== FXYD1, Phospholemman, Homo sapiens ==

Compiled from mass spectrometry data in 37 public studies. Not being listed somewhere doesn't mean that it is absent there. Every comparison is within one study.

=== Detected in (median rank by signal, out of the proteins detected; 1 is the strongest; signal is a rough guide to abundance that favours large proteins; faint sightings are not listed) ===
  left ventricle — no. 630 of 6200 (3 studies, 470 to 730)
  skeletal muscle — no. 740 of 3000 (5 studies, 420 to 2200)
  liver — no. 1000 of 5300 (7 studies, 410 to 3700)
  perirhinal cortex — no. 1100 of 4900 (1 study)
  primary hepatocytes — no. 1200 of 5400 (2 studies, 1100 to 1300)
  hippocampus — no. 1400 of 5300 (1 study)
  thoracic aorta — no. 1600 of 6800 (1 study)
  entorhinal cortex — no. 1400 of 4800 (1 study)
  heart left ventricle — no. 1100 of 2800 (2 studies, 920 to 1300)
  CA1 region of hippocampus — no. 1700 of 5300 (1 study)
  meningioma — no. 1200 of 2100 (1 study)
  glioblastoma — no. 2100 of 4300 (2 studies, 1500 to 2700)
  prefrontal cortex — no. 4400 of 8500 (1 study)
  cerebral cortex — no. 3800 of 6200 (2 studies, 3200 to 4300)

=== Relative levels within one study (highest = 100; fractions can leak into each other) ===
  hepatocytes 100, Kupffer cells 10

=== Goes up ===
  rosiglitazone vs solvent control — adipocytes differentiated in culture from stromal vascular fraction cells of human subcutaneous adipose tissue — 2.4-fold (n=7)
  day 15 of differentiation vs day 0, wild type — human LUHMES cells differentiated towards neurons in culture — quantified only in WT day 15 (n=3)

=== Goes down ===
  term vs second trimester gestation — extracellular vesicles isolated from human amniotic fluid — 18-fold (n=6)
  severe alcohol-related hepatitis vs healthy liver — RIPA-soluble protein fraction of human liver tissue — 2.1-fold (n=11)
  large cell neuroendocrine carcinoma vs adenocarcinoma — early-stage non-small cell lung cancer tumours — 1.5-fold (n=10)
  10 µM TBBPS vs DMSO (4 days) — in vitro differentiated human SGBS adipocytes — 2.3-fold (n=4)
  10 µM TBBPA vs DMSO (8 days) — in vitro differentiated human SGBS adipocytes — 2-fold (n=4)
  10 µM TBBPS vs DMSO (8 days) — in vitro differentiated human SGBS adipocytes — 3.2-fold (n=4)
  10 µM TCBPA vs DMSO (8 days) — in vitro differentiated human SGBS adipocytes — 3.2-fold (n=4)
  10 µM TCBPS vs DMSO (8 days) — in vitro differentiated human SGBS adipocytes — 2.9-fold (n=4)
  reconditioning with whole blood vs decellularized — tissue-engineered human veins — 2.4-fold (n=15)

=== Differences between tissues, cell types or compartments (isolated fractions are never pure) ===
  density fraction 4 (endo-lysosomal-enriched EVs) vs fraction 1 (plasma membrane-enriched EVs) — extracellular vesicles isolated by density gradient from postmortem brain tissue of individuals with Alzheimer's disease — 1.7-fold higher (n=8)
  isolated cerebral vessels vs bulk cortical tissue — cortical brain tissue of healthy adult humans — 2.6-fold higher (n=4)
  whole adipose tissue vs stromal vascular fraction — Homo sapiens — 1.5-fold higher (n=7)